Homo sapiens DUOX1 – Dual oxidase 1 [Q9NRD9]

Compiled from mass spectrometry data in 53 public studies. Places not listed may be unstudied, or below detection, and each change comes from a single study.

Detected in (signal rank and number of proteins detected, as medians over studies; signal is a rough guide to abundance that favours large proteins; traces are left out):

esophageal epithelium — no. 200 of 2500 (1 study)
organotypic epidermis — no. 560 of 6700 (1 study)
esophagus — no. 910 of 3400 (5 studies, 700 to 1800)
sputum — no. 690 of 1800 (1 study)
epidermis — no. 870 of 1900 (1 study)
skin organoid epidermis — no. 1700 of 7100 (1 study)
thyroid — no. 910 of 1900 (1 study)
N/TERT-1 keratinocytes — no. 1900 of 6900 (1 study)
prostate — no. 1400 of 3800 (2 studies, 89 to 2800)
IMR-90 cells — no. 2200 of 8800 (1 study)
nasal epithelium ALI culture — no. 1700 of 4300 (1 study)
nasal epithelium ALI culture (Homo sapiens with Severe acute respiratory syndrome coronavirus 2) — no. 1700 of 4300 (1 study)
head and neck squamous cell carcinoma tumor — no. 2600 of 9200 (1 study)
uterine fluid — no. 1400 of 2400 (1 study)
HaCaT cells — no. 2600 of 7500 (4 studies, 1300 to 5800)
epithelium overlying fibroblastic foci — no. 1500 of 2500 (1 study)
urothelial cells (Homo sapiens with BK polyomavirus) — no. 2700 of 7500 (1 study)
appendix — no. 1400 of 2000 (1 study)
skin — no. 2100 of 4300 (4 studies, 930 to 3700)
honeycomb cyst airway — no. 1900 of 3500 (1 study)
sperm — no. 2700 of 6800 (2 studies, 1500 to 3900)
RT-112 cells — no. 1600 of 2600 (1 study)
urothelial cells — no. 2900 of 7500 (1 study)
thyroid gland — no. 2200 of 4100 (2 studies, 1900 to 2500)
MCF10A cells — no. 3200 of 6300 (1 study)
ovarian tumor — no. 3300 of 6400 (1 study)
bronchial epithelial cells — no. 3200 of 5500 (1 study)
HaCaT cells (Homo sapiens with Human alphaherpesvirus 1) — no. 3600 of 6600 (1 study)
bronchial epithelial cells (Homo sapiens with Severe acute respiratory syndrome-related coronavirus) — no. 3200 of 5400 (1 study)
bronchial epithelial cells (Homo sapiens with Severe acute respiratory syndrome coronavirus 2) — no. 3300 of 5400 (1 study)
colon organoids — no. 4700 of 7500 (1 study)
lung — no. 5100 of 8300 (2 studies, 3600 to 6600)
GSC456 glioblastoma stem cells — no. 4800 of 7000 (1 study)
KYSE-270 cells — no. 5400 of 8300 (1 study)

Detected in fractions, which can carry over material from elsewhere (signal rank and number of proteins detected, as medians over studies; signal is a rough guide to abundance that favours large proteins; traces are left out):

HaCaT cells, cell surface — no. 94 of 1100 (1 study)
N/TERT keratinocytes, cell surface — no. 680 of 2800 (1 study)
skin, amyloid fibril extract — no. 560 of 1900 (1 study)

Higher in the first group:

human A673 Ewing sarcoma cells with doxycycline-inducible EWSR1-FLI1 shRNA | doxycycline-induced EWSR1-FLI1 knockdown vs untreated | 2.9x (n=3)
human CHLA-10 Ewing sarcoma cells with doxycycline-inducible EWSR1-FLI1 shRNA | doxycycline-induced EWSR1-FLI1 knockdown vs untreated | 2.2x (n=3)
human CHLA-25 Ewing sarcoma cells with doxycycline-inducible EWSR1-ERG shRNA | doxycycline-induced EWSR1-ERG knockdown vs untreated | 1.6x (n=3)
pan-cytokeratin-positive keratinocytes laser-microdissected from FFPE skin biopsies of people | DRESS vs healthy skin | 2.2x (n=5)
pan-cytokeratin-positive keratinocytes laser-microdissected from FFPE skin biopsies of people | toxic epidermal necrolysis vs healthy skin | 1.8x (n=5)
esophageal biopsies from people | active eosinophilic esophagitis vs controls without active disease | 2.5x (n=15)
human EW-1 Ewing sarcoma cells with doxycycline-inducible EWSR1-FLI1 shRNA | doxycycline-induced EWSR1-FLI1 knockdown vs untreated | 1.7x (n=3)
human EW-22 Ewing sarcoma cells with doxycycline-inducible EWSR1-FLI1 shRNA | doxycycline-induced EWSR1-FLI1 knockdown vs untreated | 1.6x (n=3)
human EW-3 Ewing sarcoma cells with doxycycline-inducible EWSR1-ERG shRNA | doxycycline-induced EWSR1-ERG knockdown vs untreated | 3.5x (n=3)
human EW-7 Ewing sarcoma cells with doxycycline-inducible EWSR1-FLI1 shRNA | doxycycline-induced EWSR1-FLI1 knockdown vs untreated | 2.6x (n=3)
human GSC456 glioblastoma stem cells | YRDC knockdown vs control knockdown, both in high threonine medium | 1.4x (n=4)
induced hepatocytes differentiated from human iPSCs in culture vs human induced pluripotent stem cells | induced hepatocytes vs iPSCs, both control | quantified only in iHep control (n=5)
laser-microdissected inner epidermis (excluding stratum corneum) of human skin biopsies | lesional vs non-lesional skin of psoriasis patients | 1.6x (n=8)
laser-microdissected inner epidermis (excluding stratum corneum) of human skin biopsies | lesional psoriasis skin vs healthy control skin | 1.6x (n=8)
human induced pluripotent stem cells differentiated into keratinocytes in culture | passage 0 vs day 17 of differentiation | 2.5x (n=5)
human Ff-I01 iPSCs differentiated into hepatocyte-like cells in 2D culture | day 17 of differentiation vs day 0 iPSCs | 21x (n=2)
human Ff-I01 iPSCs differentiated into hepatocyte-like cells in 2D culture | day 21 of differentiation vs day 0 iPSCs | 42x (n=3)
human MHH-ES-1 Ewing sarcoma cells with doxycycline-inducible EWSR1-FLI1 shRNA | doxycycline-induced EWSR1-FLI1 knockdown vs untreated | 7.1x (n=3)
human POE Ewing sarcoma cells with doxycycline-inducible EWSR1-FLI1 shRNA | doxycycline-induced EWSR1-FLI1 knockdown vs untreated | 1.7x (n=3)
human RD-ES Ewing sarcoma cells with doxycycline-inducible EWSR1-FLI1 shRNA | doxycycline-induced EWSR1-FLI1 knockdown vs untreated | 1.9x (n=3)
human RH-1 Ewing sarcoma cells with doxycycline-inducible EWSR1-FLI1 shRNA | doxycycline-induced EWSR1-FLI1 knockdown vs untreated | 1.8x (n=3)
human SK-ES-1 Ewing sarcoma cells with doxycycline-inducible EWSR1-FLI1 shRNA | doxycycline-induced EWSR1-FLI1 knockdown vs untreated | 4.5x (n=3)
human TC-32 Ewing sarcoma cells with doxycycline-inducible EWSR1-FLI1 shRNA | doxycycline-induced EWSR1-FLI1 knockdown vs untreated | 2x (n=3)

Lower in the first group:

human 22Rv1 prostate cancer cells vs human RWPE-1 benign prostate epithelial cells | 22Rv1 prostate cancer cells vs benign RWPE-1 cells, both in MEM | quantified only in RWPE-1 MEM (n=3)
esophageal biopsies from humans | Barrett's esophagus vs normal esophagus | 2.6x (n=5)
human hiPSC-derived Ngn2-induced neurons vs human hiPSCs | Ngn2-induced neurons (18 days) vs hiPSCs | 4x (n=2)
human LNCaP prostate cancer cells vs human RWPE-1 benign prostate epithelial cells | LNCaP prostate cancer cells vs benign RWPE-1 cells, both in MEM | quantified only in RWPE-1 MEM (n=3)
lung tissue of non-small cell lung cancer patients | lung tumor vs normal tumor-adjacent tissue | 1.7x (n=25)
human PC3 prostate cancer cells vs human RWPE-1 benign prostate epithelial cells | PC3 prostate cancer cells vs benign RWPE-1 cells, both in MEM | quantified only in RWPE-1 MEM (n=3)
laser-microdissected cells from formalin-fixed prostate tissue of a patient with signet ring cell carcinoma | signet ring carcinoma cells vs non-cancerous epithelial cells | 2.7x (n=3)

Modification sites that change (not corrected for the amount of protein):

S1008 phosphorylation (Q9NRD9): human HaCaT cells | 10% serum (10 min) vs untreated | 4.4x higher (n=4)
S634 phosphorylation (Q9NRD9): human HaCaT cells | 10% serum (10 min) vs untreated | 1.6x higher (n=4)
S965 phosphorylation (Q9NRD9): human HaCaT cells | 10% serum (10 min) vs untreated | 2.8x lower (n=4)
T785 phosphorylation (Q9NRD9): human HaCaT cells | 10% serum (10 min) vs untreated | 3.8x higher (n=4)